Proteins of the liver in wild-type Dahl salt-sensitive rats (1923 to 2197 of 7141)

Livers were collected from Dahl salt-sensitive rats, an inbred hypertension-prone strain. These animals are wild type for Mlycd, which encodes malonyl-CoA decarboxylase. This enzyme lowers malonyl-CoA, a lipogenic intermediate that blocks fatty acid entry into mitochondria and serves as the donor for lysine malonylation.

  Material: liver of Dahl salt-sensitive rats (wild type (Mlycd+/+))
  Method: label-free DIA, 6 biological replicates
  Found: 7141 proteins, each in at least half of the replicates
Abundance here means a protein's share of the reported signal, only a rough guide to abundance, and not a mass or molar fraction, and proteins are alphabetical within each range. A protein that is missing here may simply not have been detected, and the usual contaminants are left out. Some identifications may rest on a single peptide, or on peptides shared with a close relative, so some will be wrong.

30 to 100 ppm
  A0A0G2KA82
  A0A8I5Y9A0
  A0A8I5YC45
  A0A8I5ZN47
  A0A8I5ZUJ0
  A0A8I5ZZ89
  A0A8I6AE36
  A0A8I6GHY8
  A0A8J8XL70
  A0A8J8YNE4
  A0A8J8YPS9
  Mth938 domain-containing protein (Aamdc)
  ATP-binding cassette sub-family B member 10, mitochondrial (Abcb10)
  ATP binding cassette subfamily F member 2 (Abcf2)
  Acyl-CoA-binding domain-containing protein 4 (Acbd4)
  Acyl-CoA thioesterase 13 (Acot13)
  Cytosolic acyl coenzyme A thioester hydrolase (Acot7)
  Actin-like protein 6A (Actl6a)
  All-trans-retinol dehydrogenase [NAD(+)] ADH4 (Adh4)
  Afadin (Afdn)
  AFG3 (ATPase family gene 3)-like 1 (Afg3l1)
  Aldo-keto reductase family 1 member B1 (Akr1b1)
  Alsin (Als2)
  Acidic leucine-rich nuclear phosphoprotein 32 family member B (Anp32b)
  AP-3 complex subunit delta-1 (Ap3d1)
  AP-4 complex subunit mu-1 (Ap4m1)
  DCC-interacting protein 13-beta (Appl2)
  Brefeldin A-inhibited guanine nucleotide-exchange protein 2 (Arfgef2)
  V-type proton ATPase subunit B, brain isoform (Atp6v1b2)
  V-type proton ATPase subunit C 1 (Atp6v1c1)
  Ataxin 2 (Atxn2)
  B1WBY5
  B1WC56
  Large proline-rich protein BAG6 (Bag6)
  BH3-interacting domain death agonist (Bid)
  C4b-binding protein alpha chain (C4bpa)
  Peripheral plasma membrane protein CASK (Cask)
  Cell division cycle and apoptosis regulator protein 1 (Ccar1)
  Coiled-coil domain-containing protein 25 (Ccdc25)
  Coiled-coil domain-containing protein 93 (Ccdc93)
  Antigen-presenting glycoprotein CD1d (Cd1d)
  Cadherin-17 (Cdh17)
  Charged multivesicular body protein 3 (Chmp3)
  Chloride intracellular channel protein 1 (Clic1)
  Chloride intracellular channel protein 4 (Clic4)
  Calmin (Clmn)
  COMM domain containing 2 (Commd2)
  Coatomer subunit zeta (Copz2)
  Cleavage and polyadenylation specificity factor subunit 6 (Cpsf6)
  Cystatin-B (Cstb)
  C-terminal-binding protein 1 (Ctbp1)
  Cullin-1 (Cul1)
  Cytochrome P450 2C70 (Cyp2c70)
  Cytochrome P450 4A10 (Cyp4a10)
  Cytochrome P450 4F22 (Cyp4f39)
  D3ZKQ0
  D-amino-acid oxidase (Dao)
  Dynactin subunit 1 (Dctn1)
  Nucleolar RNA helicase 2 (Ddx21)
  Probable ATP-dependent RNA helicase DDX46 (Ddx46)
  Dihydroorotate dehydrogenase (quinone), mitochondrial (Dhodh)
  DnaJ heat shock protein family (Hsp40) member B1 (Dnajb1)
  Cytoplasmic dynein 1 light intermediate chain 2 (Dync1li2)
  Extracellular matrix protein 1 (Ecm1)
  Evolutionarily conserved signaling intermediate in Toll pathway, mitochondrial (Ecsit)
  Early endosome antigen 1 (Eea1)
  Etoposide-induced protein 2.4 homolog (Ei24)
  Eukaryotic translation initiation factor 1B (Eif1b)
  Translation initiation factor eIF2B subunit delta (Eif2b4)
  Translation initiation factor eIF2B subunit epsilon (Eif2b5)
  ER membrane protein complex subunit 10 (Emc10)
  Ig-like domain-containing protein (ENSRNOG00000065160)
  Ephrin type-A receptor 7 (Epha7)
  EWS RNA-binding protein 1 (Ewsr1)
  Exocyst complex component 3 (Exoc3)
  Coagulation factor X (F10)
  F1M0J7
  Coagulation factor IX (F9)
  Fatty acid-binding protein, adipocyte (Fabp4)
  Protein FAM234A (Fam234a)
  Family with sequence similarity 241 member B, pseudogene 1 (Fam241b)
  IgG receptor FcRn large subunit p51 (Fcgrt)
  Protein FMC1 homolog (Fmc1)
  Far upstream element binding protein 3 (Fubp3)
  Tissue alpha-L-fucosidase (Fuca1)
  FYVE and coiled-coil domain-containing protein 1 (Fyco1)
  Ras GTPase-activating protein-binding protein 1 (G3bp1)
  N-acetylgalactosamine kinase (Galk2)
  FAD-linked sulfhydryl oxidase ALR (Gfer)
  Glutaredoxin-1 (Glrx)
  Guanine nucleotide-binding protein G(s) subunit alpha isoforms XLas (Gnas)
  Guanine nucleotide-binding protein-like 1 (Gnl1)
  Glutathione peroxidase 3 (Gpx3)
  Hepatocyte growth factor-regulated tyrosine kinase substrate (Hgs)
  High mobility group nucleosome-binding domain-containing protein 5 (Hmgn5)
  Heme oxygenase 2 (Hmox2)
  Heterogeneous nuclear ribonucleoprotein U-like 1 (Hnrnpul1)
  17-beta-hydroxysteroid dehydrogenase type 6 (Hsd17b6)
  Huntingtin (Htt)
  E3 ubiquitin-protein ligase HUWE1 (Huwe1)
  Intercellular adhesion molecule 1 (Icam1)
  Isocitrate dehydrogenase [NAD] subunit gamma 1, mitochondrial (Idh3g)
  Insulin-like growth factor-binding protein complex acid labile subunit (Igfals)
  Interleukin enhancer-binding factor 3 (Ilf3)
  Interferon regulatory factor 3 (Irf3)
  Isochorismatase domain-containing protein 2 (Isoc2)
  Inositol-3-phosphate synthase 1 (Isyna1)
  Inter-alpha-trypsin inhibitor heavy chain H3 (Itih3)
  Potassium channel tetramerization domain containing 12 (Kctd12)
  KH domain-containing, RNA-binding, signal transduction-associated protein 1 (Khdrbs1)
  La ribonucleoprotein 1, translational regulator (Larp1)
  LETM1 domain containing 1 (Letmd1)
  Galectin-1 (Lgals1)
  Lamin B2 (Lmnb2)
  Uncharacterized LOC102552485 (LOC102552485)
  Lipoma-preferred partner homolog (Lpp)
  Leucine rich repeat containing 40 (Lrrc40)
  Leucine rich repeat containing 47 (Lrrc47)
  Dolichyl-diphosphooligosaccharide--protein glycosyltransferase subunit MAGT1 (Magt1)
  m-AAA protease-interacting protein 1, mitochondrial (Maip1)
  alpha-1,2-Mannosidase (Man1a1)
  Alpha-mannosidase 2C1 (Man2c1)
  Beta-mannosidase (Manba)
  Dual specificity mitogen-activated protein kinase kinase 2 (Map2k2)
  Mitogen-activated protein kinase 9 (Mapk9)
  Microtubule-associated protein RP/EB family member 1 (Mapre1)
  Mannose-binding protein C (Mbl2)
  Malonyl-CoA-acyl carrier protein transacylase (Mcat)
  Magnesium-dependent phosphatase 1 (Mdp1)
  LRP chaperone MESD (Mesd)
  Migration and invasion enhancer 1 (Mien1)
  Metabolism of cobalamin associated A (Mmaa)
  ER membrane protein complex subunit 5 (Mmgt1)
  RNA helicase (Mov10)
  Metastasis associated 1 family, member 2 (Mta2)
  Myotrophin (Mtpn)
  Mevalonate kinase (Mvk)
  Myeloid differentiation primary response protein MyD88 (Myd88)
  Unconventional myosin-XVIIIa (Myo18a)
  N(alpha)-acetyltransferase 15, NatA auxiliary subunit (Naa15)
  Glutamine-dependent NAD(+) synthetase (Nadsyn1)
  N-acetylglutamate synthase (Nags)
  Nucleosome assembly protein 1 like 6 (Nap1l6)
  Gamma-soluble NSF attachment protein (Napg)
  NAD(P)H-hydrate epimerase (Naxe)
  Nicastrin (Ncstn)
  NADH:ubiquinone oxidoreductase complex assembly factor 2 (Ndufaf2)
  NADH dehydrogenase [ubiquinone] 1 alpha subcomplex assembly factor 4 (Ndufaf4)
  Adaptin ear-binding coat-associated protein 1 (Necap1)
  Peptide-N(4)-(N-acetyl-beta-glucosaminyl)asparagine amidase (Ngly1)
  Na(+)/H(+) exchange regulatory cofactor NHE-RF2 (Nherf2)
  Nicotinamide-nucleotide adenylyltransferase (Nmnat3)
  Neuroplastin (Nptn)
  5'-nucleotidase domain-containing protein 1 (Nt5dc1)
  Nucleobindin-1 (Nucb1)
  NudC domain-containing protein 2 (Nudcd2)
  Cleavage and polyadenylation specificity factor subunit 5 (Nudt21)
  Nuclear mitotic apparatus protein 1 (Numa1)
  Nuclear pore complex protein Nup93 (Nup93)
  2'-5'-oligoadenylate synthase 1A (Oas1a)
  Oxysterol-binding protein-related protein 1 (Osbpl1a)
  3-oxoacyl-[acyl-carrier-protein] synthase, mitochondrial (Oxsm)
  Serine/threonine-protein kinase PAK 2 (Pak2)
  Palladin (Palld)
  Protein mono-ADP-ribosyltransferase PARP12 (Parp12)
  Poly (ADP-ribose) polymerase family, member 9 (Parp9)
  Alpha-parvin (Parva)
  Poly(rC) binding protein 1 (Pcbp1)
  Proliferating cell nuclear antigen (Pcna)
  Phosphatidylcholine transfer protein (Pctp)
  Choline-phosphate cytidylyltransferase A (Pcyt1a)
  Programmed cell death protein 10 (Pdcd10)
  Platelet-derived growth factor receptor beta (Pdgfrb)
  Dihydrolipoamide acetyltransferase component of pyruvate dehydrogenase complex (Pdhx)
  Peroxisomal ATPase PEX1 (Pex1)
  Peroxisomal ATPase PEX6 (Pex6)
  Prefoldin subunit 1 (Pfdn1)
  Prefoldin subunit 2 (Pfdn2)
  Phosphoglucomutase 2 (Pgm2)
  Phosphoinositide 3-kinase regulatory subunit 4 (Pik3r4)
  Peptidyl-prolyl cis-trans isomerase (Pin4)
  Pirin (Pir)
  Plakophilin-2 (Pkp2)
  Group XIIB secretory phospholipase A2-like protein (Pla2g12b)
  Plasminogen receptor (KT) (Plgrkt)
  Protein PML (Pml)
  Amidophosphoribosyltransferase (Ppat)
  Amine oxidase (Ppox)
  Prolyl endopeptidase (Prep)
  5'-AMP-activated protein kinase catalytic subunit alpha-1 (Prkaa1)
  cAMP-dependent protein kinase catalytic subunit alpha (Prkaca)
  Proline-rich coiled-coil 2C (Prrc2c)
  Proteasome subunit beta type-5 (Psmb5)
  Prostaglandin E synthase 3 (Ptges3)
  Prothymosin alpha (Ptma)
  Phosphatidylglycerophosphatase and protein-tyrosine phosphatase 1 (Ptpmt1)
  PYM homolog 1, exon junction complex associated factor (Pym1)
  Q3B7V0
  Q3MID4
  Q5U2U8
  Q5XIG9
  Q5XIM0
  Ras-related protein Rab-13 (Rab13)
  Ras-related protein Rab-15 (Rab15)
  Ras-related protein Rab-35 (Rab35)
  Ras-related protein Rab-5A (Rab5a)
  Ras-related protein Ral-A (Rala)
  Ras-related protein Rap-1A (Rap1a)
  Ras-related protein Rap-2b (Rap2b)
  Histone-binding protein RBBP7 (Rbbp7)
  Protein RCC2 (Rcc2)
  NADP-retinol dehydrogenase (Rdh13)
  Protein RER1 (Rer1)
  Oligoribonuclease, mitochondrial (Rexo2)
  Rho-related GTP-binding protein RhoG (Rhog)
  Ribosomal protein S6 kinase alpha-1 (Rps6ka1)
  Ras-related protein R-Ras (Rras)
  MHC class Ib antigen (RT1-M2)
  RUS family member 1 (Rusf1)
  RuvB-like helicase (Ruvbl2)
  Retinoic acid receptor RXR-alpha (Rxra)
  Scavenger receptor class B member 1 (Scarb1)
  Sec1 family domain-containing protein 1 (Scfd1)
  L-serine dehydratase/L-threonine deaminase (Sds)
  Serine protease inhibitor A3M (Serpina3m)
  Serpin family F member 2 (Serpinf2)
  Serpin H1 (Serpinh1)
  SKI2 subunit of superkiller complex (Skic2)
  SKI3 subunit of superkiller complex (Skic3)
  SWI/SNF-related matrix-associated actin-dependent regulator of chromatin subfamily E member 1 (Smarce1)
  Structural maintenance of chromosomes protein 3 (Smc3)
  Synaptosomal-associated protein 23 (Snap23)
  U5 small nuclear ribonucleoprotein 40 kDa protein (Snrnp40)
  Beta-2-syntrophin (Sntb2)
  Protein SON (Son)
  SPRY domain-containing protein 7 (Spryd7)
  Signal recognition particle 9 kDa protein (Srp9)
  Signal recognition particle receptor subunit beta (Srprb)
  SS nuclear autoantigen 1 (Ssna1)
  Stabilin 1 (Stab1)
  Signal transducer and activator of transcription 3 (Stat3)
  Double-stranded RNA-binding protein Staufen homolog 1 (Stau1)
  Stomatin-like protein 2, mitochondrial (Stoml2)
  Transferrin receptor protein 2 (Tfr2)
  Thyroid hormone receptor-associated protein 3 (Thrap3)
  Nucleolysin TIAR (Tial1)
  Transmembrane protein 70 (Tmem70)
  Thymosin beta-10 (Tmsb10)
  Tensin 1 (Tns1)
  Target of myb1 membrane trafficking protein (Tom1)
  Mitochondrial import receptor subunit TOM40 homolog (Tomm40)
  Tubulin polymerization-promoting protein (Tppp)
  Nucleoprotein TPR (Tpr)
  Tripartite motif-containing protein 3 (Trim3)
  CCA tRNA nucleotidyltransferase 1, mitochondrial (Trnt1)
  Tumor susceptibility gene 101 protein (Tsg101)
  E3 ubiquitin-protein ligase UBR4 (Ubr4)
  UBX domain-containing protein 4 (Ubxn4)
  Ubiquitin carboxyl-terminal hydrolase (Uchl5)
  Ubiquitin recognition factor in ER-associated degradation protein 1 (Ufd1)
  Uroporphyrinogen decarboxylase (Urod)
  Ubiquitin carboxyl-terminal hydrolase 10 (Usp10)
  Ubiquitin carboxyl-terminal hydrolase 47 (Usp47)
  Protein VAC14 homolog (Vac14)
  Vacuolar protein sorting 13 homolog C (Vps13c)
  VPS26 retromer complex component B (Vps26b)
  VPS35 endosomal protein-sorting factor-like (Vps35l)
  Wiskott-Aldrich syndrome protein family member (Wasf2)
  WASH complex subunit 4 (Washc4)
  Actin nucleation-promoting factor WASL (Wasl)
  Y-box-binding protein 1 (Ybx1)
  Protein YIPF4 (Yipf4)
  Protein YIPF5 (Yipf5)
  ATP-dependent zinc metalloprotease YME1L1 (Yme1l1)
  CAAX prenyl protease (Zmpste24)